## IFNAR1, Interferon alpha/beta receptor 1, Homo sapiens

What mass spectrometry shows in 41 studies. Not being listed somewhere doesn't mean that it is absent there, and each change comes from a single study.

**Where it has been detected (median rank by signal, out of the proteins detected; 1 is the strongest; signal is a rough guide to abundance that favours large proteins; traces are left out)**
* Ewing sarcoma cells | no. 4400 of 7300 (1 study)
* COR-L24 cells | no. 4800 of 8500 (1 study)
* MDA-MB-468 cells | no. 5500 of 11000 (1 study)
* fibroblasts (Homo sapiens with Human betaherpesvirus 5) | no. 4500 of 6900 (1 study)
* MM.1S cells | no. 5700 of 8300 (1 study)
* mobilized peripheral blood CD34+ cells | no. 5700 of 8300 (1 study)

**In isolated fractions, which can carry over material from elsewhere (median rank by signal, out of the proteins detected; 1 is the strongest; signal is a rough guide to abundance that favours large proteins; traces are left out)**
* HF-TERT fibroblasts, cell surface (Homo sapiens with human cytomegalovirus) | no. 120 of 1700 (1 study)
* HaCaT cells, cell surface | no. 180 of 1100 (1 study)
* THP-1 cells, cell surface | no. 130 of 540 (1 study)
* plasma cells, cell surface | no. 380 of 3500 (1 study)
* HEK293T cells, lysosomes | no. 370 of 2700 (1 study)
* HFFF-TERT fibroblasts, cell surface | no. 310 of 1900 (2 studies)
* AMO-1 cells, cell surface | no. 510 of 3400 (1 study)
* N/TERT keratinocytes, cell surface | no. 520 of 2800 (1 study)
* MIA PaCa-2 cells, cell surface | no. 370 of 1300 (1 study)
* HEK293T cells, extracellular vesicles | no. 580 of 2500 (1 study)
* REH cells, cell surface | no. 580 of 2300 (1 study)
* MM.1S cells, cell surface | no. 750 of 2900 (1 study)
* metastatic melanoma tissue, extracellular vesicles | no. 1700 of 6000 (1 study)

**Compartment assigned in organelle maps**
* plasma membrane | SGBS preadipocytes

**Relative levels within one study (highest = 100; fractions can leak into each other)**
* autonomic ganglia cancer cell lines 100, soft tissue cancer cell lines 69, kidney cancer cell lines 49, pancreas cancer cell lines 46, down to pleura cancer cell lines 17
* MDA-MB-157 cells 100, BT-20 cells 67, T47D cells 64, CAL-51 cells 61, down to SUM149PT cells 49
* REH cells cell surface 100, KOPN-8 cells cell surface 55, TOM-1 cells cell surface 51, EBV B lymphoblastoid cells cell surface 43, down to RS4;11 cells cell surface 11
* COG-LL-317 cells 100, NALM-16 cells 83, KOPN-8 cells 80, COG-LL-394h cells 76, down to Kasumi-9 cells 41

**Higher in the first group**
* day 1 vs day 0 of neuronal differentiation — H9 human embryonic stem cells differentiating into induced neurons by NGN2 induction — 1.3-fold (n=2)
* day 4 vs day 0 of neuronal differentiation — H9 human embryonic stem cells differentiating into induced neurons by NGN2 induction — 1.4-fold (n=2)
* day 6 vs day 0 of neuronal differentiation — H9 human embryonic stem cells differentiating into induced neurons by NGN2 induction — 1.5-fold (n=2)
* day 8 vs day 0 of neuronal differentiation — H9 human embryonic stem cells differentiating into induced neurons by NGN2 induction — 1.5-fold (n=2); this study has 2 more such comparisons
* ATP6V1E1 knockdown vs non-targeting control — lysosomes isolated by Lyso-IP from human K562 CRISPRi cells (total lysosomal extract) — 3.5-fold (n=3)
* palbociclib (7 days) vs DMSO, in serum-containing medium — human MDA-MB-231 breast cancer cells — 1.4-fold (n=2)
* DOT1L inhibitor plus EZH2 inhibitor vs DMSO — human SU-DHL-6 diffuse large B cell lymphoma cells — 1.6-fold (n=4)

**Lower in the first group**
* LPS (24 h) vs untreated — differentiated polarized monolayers of human ARPE-19 cells — 1.4-fold (n=3)
* EBV infection (2 days) vs uninfected — primary B cells isolated from human peripheral blood and cultured — 1.7-fold (n=3)
* CD44 siRNA knockdown vs control — human BT-20 breast cancer cells — 1.4-fold (n=3)
* ancestral SARS-CoV-2 (3 days) vs UV-inactivated ancestral virus — human Calu-3 lung adenocarcinoma cells — 1.6-fold (n=3)
* ancestral SARS-CoV-2 (3 days) vs not infected — human Calu-3 lung adenocarcinoma cells — 1.6-fold (n=3)
* alpha variant SARS-CoV-2 (3 days) vs not infected — human Calu-3 lung adenocarcinoma cells — 1.8-fold (n=3)
* IFNα2a vs untreated — cell surface-enriched proteins from primary human CD14+ monocytes cultured overnight — 1.5-fold (n=5)
* hypoxia (1% O2, 1 week) vs normoxia (21% O2) — human HEK293 wild-type cells — 1.7-fold (n=3)
* vaccinia virus infection (18 h) vs mock — human HFFF-TERT fibroblasts, cell-surface glycoprotein enrichment — 1.9-fold (n=2)
* IFN-γ (24 h) vs no IFN-γ, both with negative control siRNA — human NCI-H1944 lung adenocarcinoma cells — 1.9-fold (n=3)
* IFN-γ (48 h) vs no IFN-γ, both with negative control siRNA — human NCI-H1944 lung adenocarcinoma cells — 1.5-fold (n=3)
* IFN-γ (24 h) vs no IFN-γ, both with PTP4A1 siRNA — human NCI-H1944 lung adenocarcinoma cells — 1.7-fold (n=3)
* doxycycline-induced CDS2 knockout vs DMSO vehicle — human OMM2.5 uveal melanoma cells expressing Cas9 with a doxycycline-inducible CDS2 sgRNA — 1.5-fold (n=3)
* 500 nM brequinar (7 days) vs DMSO — human PaTu-8902 pancreatic cancer cells — 1.3-fold (n=3)
* 5 uM brequinar (7 days) vs DMSO — human PaTu-8902 pancreatic cancer cells — 1.6-fold (n=3)
* differentiation for 10 days vs undifferentiated, wild type — human SH-SY5Y neuroblastoma cells — quantified only in WT undifferentiated (n=3)

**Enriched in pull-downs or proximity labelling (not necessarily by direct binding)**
* anti-PD-L1 proximity biotinylation pull-down vs IgG1 isotype control — streptavidin pull-downs of surface proximity-biotinylated proteins from human BLM melanoma cells — 3.5-fold (n=3)
* TurboID-TMEM120A vs TurboID-NES — streptavidin pull-downs from ER membrane fractions of human HEK293T cells treated with oleic acid — 4.2-fold (n=3)
* IFNAR1-TurboID vs Lyn11-GFP-TurboID, no IFN-α2 — streptavidin pull-downs of biotinylated proteins from human MRC-5/hTERT lung fibroblasts expressing TurboID fusions — quantified only in IFNAR1 0 min (n=2)
* IFNAR1-TurboID vs Lyn11-GFP-TurboID, both with IFN-α2 for 20 min — streptavidin pull-downs of biotinylated proteins from human MRC-5/hTERT lung fibroblasts expressing TurboID fusions — quantified only in IFNAR1 20 min (n=3)
* IFNAR1-TurboID vs Lyn11-GFP-TurboID, both with IFN-α2 for 60 min — streptavidin pull-downs of biotinylated proteins from human MRC-5/hTERT lung fibroblasts expressing TurboID fusions — quantified only in IFNAR1 60 min (n=3)

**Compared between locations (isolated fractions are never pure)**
* RS4;11 B-ALL cells vs EBV B lymphoblastoid cells — Homo sapiens cell surface — 3-fold lower (n=3)

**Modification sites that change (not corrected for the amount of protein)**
* S495 phosphorylation (P17181): 10% serum (10 min) vs untreated — human cardiac myocytes (HCM) in culture — 38-fold higher (n=4)
* S495 phosphorylation (P17181): DYRK1A(WT)-SFB overexpression vs parental — human RPE-1 retinal pigment epithelial cells — 1.6-fold higher (n=4)
* S495 phosphorylation (P17181): kinase-dead DYRK1A(K188R)-SFB vs wild-type DYRK1A-SFB overexpression — human RPE-1 retinal pigment epithelial cells — 1.6-fold lower (n=4)